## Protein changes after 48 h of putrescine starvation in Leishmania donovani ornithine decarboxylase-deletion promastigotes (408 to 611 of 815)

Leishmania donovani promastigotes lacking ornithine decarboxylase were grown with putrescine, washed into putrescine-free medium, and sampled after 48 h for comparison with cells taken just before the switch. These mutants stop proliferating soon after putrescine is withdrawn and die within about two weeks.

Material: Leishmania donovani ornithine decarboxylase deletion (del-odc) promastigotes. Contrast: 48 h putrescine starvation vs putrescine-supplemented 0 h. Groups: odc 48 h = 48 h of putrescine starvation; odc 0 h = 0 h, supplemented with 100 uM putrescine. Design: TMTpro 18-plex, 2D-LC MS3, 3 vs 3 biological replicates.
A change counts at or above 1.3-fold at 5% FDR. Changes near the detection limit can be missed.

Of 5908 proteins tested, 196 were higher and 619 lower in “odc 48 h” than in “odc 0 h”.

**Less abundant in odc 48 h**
LDBPK_100940 – Peptidylprolyl isomerase [E9BAD9]: 1.7×, 3/3 agree
LDBPK_220210 – Uncharacterized protein [E9BFP0]: 1.7×, 3/3 agree
LDBPK_320460 – 40S ribosomal protein S2 [E9BNF0]: 1.7×, 3/3 agree
LDBPK_110150 – Uncharacterized protein [E9BAK3]: 1.7×, 3/3 agree
LDBPK_130910 – Cryptococcal mannosyltransferase 1 family protein [E9BBG5]: 1.7×, 3/3 agree
LDBPK_050460 – Nucleolar GTP-binding protein 2 [E9B8D6]: 1.7×, 3/3 agree
LDBPK_323940 – Cyclin-dependent kinases regulatory subunit [E9BPE4]: 1.7×, 3/3 agree
LDBPK_020580 – Uncharacterized protein [E9B7K5]: 1.7×, 3/3 agree
LDBPK_260690 – Uncharacterized protein [E9BI82]: 1.7×, 3/3 agree
LDBPK_333300 – 40S ribosomal protein S13, putative [E9BPR7]: 1.7×, 3/3 agree
LDBPK_290970 – Uncharacterized protein [E9BKP3]: 1.7×, 3/3 agree
LDBPK_360600 – Cell division related protein kinase 2 [E9BTB9]: 1.7×, 3/3 agree
LDBPK_131120 – 40S ribosomal protein S4 [E9BBI6]: 1.7×, 3/3 agree
LDBPK_044300 – AAA domain family protein [E9BRM9]: 1.7×, 3/3 agree
LDBPK_354770 – MCAK-like kinesin, putative [E9BSZ6]: 1.7×, 3/3 agree
LDBPK_363130 – Bromo domain-containing protein [E9BU22]: 1.7×, 3/3 agree
LDBPK_040920 – Uncharacterized protein [E9B857]: 1.7×, 3/3 agree
LDBPK_320790 – RNA binding protein, putative [E9BNI3]: 1.7×, 3/3 agree
LDBPK_310090 – C3H1-type domain-containing protein [E9BMD1]: 1.7×, 3/3 agree
LDBPK_322000 – Uncharacterized protein [E9BNV2]: 1.7×, 3/3 agree
LDBPK_180300 – NTF2 domain-containing protein [E9BDL1]: 1.7×, 3/3 agree
LDBPK_291260 – EF-hand domain-containing protein [E9BKS2]: 1.7×, 3/3 agree
LDBPK_301280 – AAA_28 domain-containing protein [E9BLM1]: 1.7×, 3/3 agree
LDBPK_362050 – Mismatch repair protein MSH8, putative [E9BTR4]: 1.7×, 3/3 agree
LDBPK_161670 – Uncharacterized protein [E9BD18]: 1.7×, 3/3 agree
LDBPK_201470 – Uncharacterized protein [E9BEU6]: 1.7×, 3/3 agree
LDBPK_251570 – Uncharacterized protein [E9BHR1]: 1.7×, 3/3 agree
LDBPK_280570 – 40S ribosomal protein S26 [E9BK95]: 1.7×, 3/3 agree
LDBPK_180540 – Transmembrane protein 135 N-terminal domain-containing protein [E9BDN5]: 1.7×, 3/3 agree
LDBPK_090250 – Kinesin, putative [E9B9R1]: 1.7×, 3/3 agree
LDBPK_190350 – Lipoyl synthase, mitochondrial [E9BE31]: 1.7×, 3/3 agree
LDBPK_270090 – Cytochrome p450-like protein [E9BIU4]: 1.7×, 3/3 agree
LDBPK_292320 – LRRcap domain-containing protein [E9BL29]: 1.7×, 3/3 agree
LDBPK_181270 – Mitochondrial carrier family protein [E9BDV7]: 1.7×, 3/3 agree
LDBPK_150860 – Dolichol phosphate-mannose biosynthesis regulatory protein [E9BCC6]: 1.7×, 3/3 agree
LDBPK_120180 – Uncharacterized protein [E9BAZ5]: 1.7×, 3/3 agree
LDBPK_321220 – Elongation of fatty acids protein [E9BNM5]: 1.7×, 3/3 agree
LDBPK_272120 – Thioredoxin domain-containing protein [E9BJE2]: 1.7×, 3/3 agree
LDBPK_140760 – Elongation of fatty acids protein [E9BBW0]: 1.6×, 3/3 agree
LDBPK_010550 – Long chain fatty acid CoA ligase, putative [E9B7B9]: 1.6×, 3/3 agree
LDBPK_364760 – Elongation factor-2 kinase-like protein [E9BUI4]: 1.6×, 3/3 agree
LDBPK_353870 – Uncharacterized protein [E9BSQ7]: 1.6×, 3/3 agree
LDBPK_261200 – Uncharacterized protein [E9BID2]: 1.6×, 3/3 agree
LDBPK_101370 – Uncharacterized protein [E9BAH9]: 1.6×, 3/3 agree
LDBPK_111180 – 40S ribosomal protein S15A, putative [E9BAV6]: 1.6×, 3/3 agree
LDBPK_322990 – Dynein axonemal assembly factor 4 [E9BP50]: 1.6×, 3/3 agree
LDBPK_240590 – Hypothetical predicted transmembrane protein [E9BGS1]: 1.6×, 3/3 agree
LDBPK_320520 – Ras-related rab-4, putative [E9BNF6]: 1.6×, 3/3 agree
LDBPK_350220 – Uncharacterized protein [E9BRQ4]: 1.6×, 3/3 agree
LDBPK_260660 – t-SNARE coiled-coil homology domain-containing protein [E9BI79]: 1.6×, 3/3 agree
LDBPK_231010 – Uncharacterized protein [E9BGC0]: 1.6×, 3/3 agree
LDBPK_050750 – tRNA 4-demethylwyosine synthase (AdoMet-dependent) [E9B8G5]: 1.6×, 3/3 agree
LDBPK_230440 – Uncharacterized protein [E9BG64]: 1.6×, 3/3 agree
LDBPK_366880 – Uncharacterized protein [E9BV44]: 1.6×, 3/3 agree
LDBPK_061360 – CLN3 family protein [E9B8Z6]: 1.6×, 3/3 agree
LDBPK_231780 – RING-type domain-containing protein [E9BGJ2]: 1.6×, 3/3 agree
LDBPK_291030 – FGE-sulfatase domain-containing protein [E9BKP9]: 1.6×, 3/3 agree
LDBPK_211420 – Ribosomal protein L1p/L10e family protein [E9BFC8]: 1.6×, 3/3 agree
LDBPK_324130 – H/ACA ribonucleoprotein complex subunit [E9BPG2]: 1.6×, 3/3 agree
LDBPK_072500 – Phosphoenolpyruvate carboxykinase (ATP) [E9BJI0]: 1.6×, 3/3 agree
LDBPK_311190 – Cytochrome b5 heme-binding domain-containing protein [E9BMP3]: 1.6×, 3/3 agree
LDBPK_361600 – ELMO domain-containing protein [E9BTL9]: 1.6×, 3/3 agree
LDBPK_320340 – Uncharacterized protein [E9BND9]: 1.6×, 3/3 agree
LDBPK_353320 – Uncharacterized protein [E9BSK3]: 1.6×, 3/3 agree
LDBPK_010290 – COX assembly mitochondrial protein [E9B793]: 1.6×, 3/3 agree
LDBPK_363020 – 40S ribosomal protein S24 [E9BU11]: 1.6×, 3/3 agree
LDBPK_181160 – RING-type E3 ubiquitin transferase [E9BDU6]: 1.6×, 3/3 agree
LDBPK_272450 – Uncharacterized protein [E9BJH5]: 1.6×, 3/3 agree
LDBPK_151080 – Solanesyl-diphosphate synthase, putative [E9BCE6]: 1.6×, 3/3 agree
LDBPK_366190 – Uncharacterized protein [E9BUX6]: 1.6×, 3/3 agree
LDBPK_303650 – 40S ribosomal protein S14 [E9BMA8]: 1.6×, 3/3 agree
LDBPK_200980 – 1,2-dihydroxy-3-keto-5-methylthiopentene dioxygenase [E9BEP5]: 1.6×, 3/3 agree
LDBPK_131030 – DUF155 domain-containing protein [E9BBH7]: 1.6×, 3/3 agree
LDBPK_040590 – Ankyrin repeats (3 copies) family protein [E9B824]: 1.6×, 3/3 agree
LDBPK_013360 – zf-C6H2 domain-containing protein [E9B7V2]: 1.6×, 3/3 agree
LDBPK_350740 – SET domain-containing protein [E9BRV1]: 1.6×, 3/3 agree
LDBPK_365350 – 40S ribosomal protein SA, putative [E9BUP3]: 1.6×, 3/3 agree
LDBPK_041160 – Uncharacterized protein [E9B881]: 1.6×, 3/3 agree
LDBPK_271290 – Protein kinase, putative [E9BJ61]: 1.6×, 3/3 agree
LDBPK_281740 – Uncharacterized protein [E9BJP5]: 1.6×, 3/3 agree
LDBPK_240380 – Ppg3-related protein-like protein [E9BGQ0]: 1.6×, 3/3 agree
LDBPK_324110 – Uncharacterized protein [E9BPG0]: 1.6×, 3/3 agree
LDBPK_010440 – 40S ribosomal protein S7 [E9B7A8]: 1.6×, 3/3 agree
LDBPK_210300 – Phosphotransferase [E9BF15]: 1.6×, 3/3 agree
LDBPK_363200 – Uncharacterized protein [E9BU29]: 1.6×, 3/3 agree
LDBPK_170960 – Uncharacterized protein [E9BDB7]: 1.6×, 3/3 agree
LDBPK_241440 – Uncharacterized protein [E9BH07]: 1.6×, 3/3 agree
LDBPK_311100 – Cilia- and flagella-associated protein 300 [E9BMN5]: 1.6×, 3/3 agree
LDBPK_311120 – GOLD domain-containing protein [E9BMN7]: 1.6×, 3/3 agree
LDBPK_310290 – Fe2OG dioxygenase domain-containing protein [E9BMF1]: 1.6×, 3/3 agree
LDBPK_330770 – 60S ribosomal protein L6, putative [E9BQ06]: 1.6×, 3/3 agree
LDBPK_010260 – Enkurin domain-containing protein [E9B790]: 1.6×, 3/3 agree
LDBPK_282970 – Guanine nucleotide-binding protein subunit beta-like protein [E9BK16]: 1.6×, 3/3 agree
LDBPK_150360 – Ecotin, putative [E9BC77]: 1.6×, 3/3 agree
LDBPK_171480 – Protein SDA1 [E9BDH0]: 1.6×, 3/3 agree
LDBPK_190260 – Uncharacterized protein [E9BE22]: 1.6×, 3/3 agree
LDBPK_361320 – Fructose-bisphosphate aldolase [E9BTJ1]: 1.5×, 3/3 agree
LDBPK_091300 – AAA_11 domain-containing protein [E9BA15]: 1.5×, 3/3 agree
LDBPK_354160 – Uncharacterized protein [E9BST6]: 1.5×, 3/3 agree
LDBPK_300320 – SUN domain-containing protein [E9BLC7]: 1.5×, 3/3 agree
LDBPK_210980 – Hypoxanthine phosphoribosyltransferase [E9BF84]: 1.5×, 3/3 agree
LDBPK_242160 – 40S ribosomal protein S8 [E9BH78]: 1.5×, 3/3 agree
LDBPK_240190 – Transcription elongation factor-like protein [E9BGN1]: 1.5×, 3/3 agree
LDBPK_323860 – Uncharacterized protein [E9BPD6]: 1.5×, 3/3 agree
LDBPK_070230 – Golgi/lysosome glycoprotein, putative [E9B919]: 1.5×, 3/3 agree
LDBPK_310810 – C2 domain protein, putative [E9BMK4]: 1.5×, 3/3 agree
LDBPK_230850 – PriCT_2 domain-containing protein [E9BGA4]: 1.5×, 3/3 agree
LDBPK_342360 – Flagellar attachment zone protein 1 conserved domain-containing protein [E9BR33]: 1.5×, 3/3 agree
LDBPK_292440 – Uncharacterized protein [E9BL41]: 1.5×, 3/3 agree
LDBPK_364240 – Tetratricopeptide SHNi-TPR domain-containing protein [E9BUD2]: 1.5×, 3/3 agree
LDBPK_050360 – ATP-dependent RNA helicase eIF4A [E9B8C6]: 1.5×, 3/3 agree
LDBPK_270840 – ATP-binding cassette protein subfamily A, member 9, putative [E9BJ18]: 1.5×, 3/3 agree
LDBPK_040770 – Nascent polypeptide associated complex subunit-like protein, copy 1 [E9B842]: 1.5×, 3/3 agree
LDBPK_281950 – RanBP-type and C3HC4-type zinc finger-containing protein 1 [E9BJR6]: 1.5×, 3/3 agree
LDBPK_303200 – Uncharacterized protein [E9BM63]: 1.5×, 3/3 agree
LDBPK_311400 – Uncharacterized protein [E9BMR4]: 1.5×, 3/3 agree
LDBPK_343630 – Uncharacterized protein [E9BRG1]: 1.5×, 3/3 agree
LDBPK_231620 – Transmembrane protein [E9BGH6]: 1.5×, 3/3 agree
LDBPK_365480 – Uncharacterized protein [E9BUQ5]: 1.5×, 3/3 agree
LDBPK_355020 – Uncharacterized protein [E9BT21]: 1.5×, 3/3 agree
LDBPK_200810 – Uncharacterized protein [E9BEM8]: 1.5×, 3/3 agree
LDBPK_160560 – Uridine 5'-monophosphate synthase [E9BCQ9]: 1.5×, 3/3 agree
LDBPK_231560 – Lathosterol oxidase-like protein [E9BGH0]: 1.5×, 3/3 agree
LDBPK_262700 – ATP-binding cassette protein subfamily B, member 2, putative [E9BIT1]: 1.5×, 3/3 agree
LDBPK_260570 – Uncharacterized protein [E9BI70]: 1.5×, 3/3 agree
LDBPK_360060 – L-ribulokinase, putative [E9BT66]: 1.5×, 3/3 agree
LDBPK_251000 – EF-hand domain-containing protein [E9BHK4]: 1.5×, 3/3 agree
LDBPK_030080 – DNA primase large subunit [E9B7M6]: 1.5×, 3/3 agree
LDBPK_312440 – Uncharacterized protein [E9BN14]: 1.5×, 3/3 agree
LDBPK_260090 – Uncharacterized protein [E9BI22]: 1.5×, 3/3 agree
LDBPK_280380 – Uncharacterized protein [E9BK77]: 1.5×, 3/3 agree
LDBPK_261330 – DNA ligase, putative [E9BIE5]: 1.5×, 3/3 agree
LDBPK_343380 – Adenosine kinase [E9BRD6]: 1.5×, 3/3 agree
LDBPK_331190 – Integral membrane protein [E9BQ48]: 1.5×, 3/3 agree
LDBPK_091500 – Ubiquinone biosynthesis protein COQ4 homolog, mitochondrial [E9BA35]: 1.5×, 3/3 agree
LDBPK_090900 – Ras family protein-like protein [E9B9X7]: 1.5×, 3/3 agree
LDBPK_362380 – Developmentally regulated GTP-binding protein 1, putative [E9BTU7]: 1.5×, 3/3 agree
LDBPK_060580 – Deoxyuridine triphosphatase, putative [E9B8R8]: 1.5×, 3/3 agree
LDBPK_333210 – Tyrosyl-DNA phosphodiesterase-like protein [E9BPQ9]: 1.5×, 3/3 agree
LDBPK_090590 – Uncharacterized protein [E9B9U6]: 1.5×, 3/3 agree
LDBPK_081160 – Hypothetical_protein_conserved [E9B9L4]: 1.5×, 3/3 agree
LDBPK_352730 – BTB domain-containing protein [E9BSE3]: 1.5×, 3/3 agree
LDBPK_110030 – Uncharacterized protein [E9BAJ1]: 1.5×, 3/3 agree
LDBPK_050480 – Monocarboxylate transporter-like protein [E9B8D8]: 1.5×, 3/3 agree
LDBPK_251070 – Protein kinase domain family protein [E9BHL1]: 1.5×, 3/3 agree
LDBPK_366760 – Mitogen-activated protein kinase [E9BV32]: 1.5×, 3/3 agree
LDBPK_351630 – EF-hand domain-containing protein [E9BS39]: 1.5×, 3/3 agree
LDBPK_361980 – G protein gamma domain-containing protein [E9BTQ7]: 1.5×, 3/3 agree
LDBPK_360640 – Sec14, cytosolic factor [E9BTC3]: 1.5×, 3/3 agree
LDBPK_342200 – DNAj-like protein [E9BR18]: 1.5×, 3/3 agree
LDBPK_331960 – ATP-binding cassette protein subfamily D, member 3, putative [E9BQC6]: 1.5×, 3/3 agree
LDBPK_120070r – Uncharacterized protein [E9BB53]: 1.5×, 3/3 agree
LDBPK_360830 – Uncharacterized protein [E9BTE2]: 1.5×, 3/3 agree
LDBPK_365010 – Paraflagellar rod component, putative [E9BUK9]: 1.5×, 3/3 agree
LDBPK_040300 – Beta-fructofuranosidase, putative [E9B7Z6]: 1.5×, 3/3 agree
LDBPK_322020 – Uncharacterized protein [E9BNV4]: 1.5×, 3/3 agree
LDBPK_330750 – Cns1/TTC4 wheel domain-containing protein [E9BQ04]: 1.5×, 3/3 agree
LDBPK_303630 – Zinc finger-domain protein, putative [E9BMA6]: 1.5×, 3/3 agree
LDBPK_200910 – RNA editing complex protein MP90, putative [E9BEN8]: 1.5×, 3/3 agree
LDBPK_242040 – Uncharacterized protein [E9BH66]: 1.5×, 3/3 agree
LDBPK_321190 – Uncharacterized protein [E9BNM2]: 1.5×, 3/3 agree
LDBPK_270050 – DEAD-box helicase-like protein [E9BIU0]: 1.5×, 3/3 agree
LDBPK_332980 – Uncharacterized protein [E9BPN6]: 1.5×, 3/3 agree
LDBPK_120150 – Leucine rich repeat family protein [E9BAZ0]: 1.5×, 3/3 agree
LDBPK_161620 – Timeless N-terminal domain-containing protein [E9BD13]: 1.5×, 3/3 agree
LDBPK_120410 – Uncharacterized protein [E9BB21]: 1.5×, 3/3 agree
LDBPK_150670 – Galactose oxidase, central domain family protein [E9BCA8]: 1.5×, 3/3 agree
LDBPK_161640 – DNA polymerase [E9BD15]: 1.5×, 3/3 agree
LDBPK_250380 – Fcf2 domain-containing protein [E9BHE2]: 1.5×, 3/3 agree
LDBPK_280140 – Pantothenate kinase subunit, putative [E9BK54]: 1.5×, 3/3 agree
LDBPK_160990 – Uncharacterized protein [E9BCV2]: 1.5×, 3/3 agree
LDBPK_281540 – DNA polymerase kappa [E9BJM5]: 1.5×, 3/3 agree
LDBPK_211300 – 40S ribosomal protein S23, putative [E9BFB6]: 1.5×, 3/3 agree
LDBPK_100370 – Folate/biopterin transporter, putative [E9BA85]: 1.5×, 3/3 agree
LDBPK_281830 – Uncharacterized protein [E9BJQ4]: 1.5×, 3/3 agree
LDBPK_230910 – G domain-containing protein [E9BGB0]: 1.5×, 3/3 agree
LDBPK_321710 – Uncharacterized protein [E9BNS4]: 1.5×, 3/3 agree
LDBPK_301130 – Succinate dehydrogenase assembly factor 2, mitochondrial [E9BLK6]: 1.5×, 3/3 agree
LDBPK_365240 – 40S ribosomal protein SA, putative [E9BUN2]: 1.5×, 3/3 agree
LDBPK_070390 – Uncharacterized protein [E9B934]: 1.5×, 3/3 agree
LDBPK_303150 – S-adenosylmethionine decarboxylase proenzyme [E9BM58]: 1.5×, 3/3 agree
LDBPK_342760 – Uncharacterized protein [E9BR74]: 1.5×, 3/3 agree
LDBPK_302990 – Glyceraldehyde-3-phosphate dehydrogenase [E9BM42]: 1.5×, 3/3 agree
LDBPK_091270 – RING-type domain-containing protein [E9BA12]: 1.5×, 3/3 agree
LDBPK_323390 – Conserved oligomeric Golgi complex subunit 5 [E9BP89]: 1.5×, 3/3 agree
LDBPK_330360 – Heat shock protein 83-1 [E9BPW4]: 1.5×, 3/3 agree
LDBPK_100760 – Amino acid transporter, putative [E9BAC1]: 1.5×, 3/3 agree
LDBPK_240860 – Dynein arm light chain, putative [E9BGU8]: 1.5×, 3/3 agree
LDBPK_302920 – Aldehyde dehydrogenase, putative [E9BM35]: 1.5×, 3/3 agree
LDBPK_171300 – Uncharacterized protein [E9BDF2]: 1.5×, 3/3 agree
LDBPK_364670 – Mitochondrial intermediate peptidase, putative [E9BUH5]: 1.5×, 3/3 agree
LDBPK_251900 – Uncharacterized protein [E9BHU4]: 1.4×, 3/3 agree
LDBPK_323650 – C2HC/C3H-type domain-containing protein [E9BPB5]: 1.4×, 3/3 agree
LDBPK_091470 – Glycosyl hydrolase 47 family protein [E9BA32]: 1.4×, 3/3 agree
LDBPK_141030 – Phosphoribulokinase/uridine kinase domain-containing protein [E9BBY5]: 1.4×, 3/3 agree
LDBPK_260430 – Uncharacterized protein [E9BI56]: 1.4×, 3/3 agree
LDBPK_191200 – PINc domain-containing protein [E9BEB2]: 1.4×, 3/3 agree
LDBPK_280740 – BTB domain-containing protein [E9BKB2]: 1.4×, 3/3 agree
LDBPK_190720 – Uncharacterized protein [E9BE67]: 1.4×, 3/3 agree
LDBPK_070240 – Methionine synthase [E9B920]: 1.4×, 3/3 agree
LDBPK_230890 – RRM domain-containing protein [E9BGA8]: 1.4×, 3/3 agree
LDBPK_180080 – 3Beta_HSD domain-containing protein [E9BDI9]: 1.4×, 3/3 agree
LDBPK_241630 – Uncharacterized protein [E9BH25]: 1.4×, 3/3 agree
LDBPK_302060 – RING-type domain-containing protein [E9BLU9]: 1.4×, 3/3 agree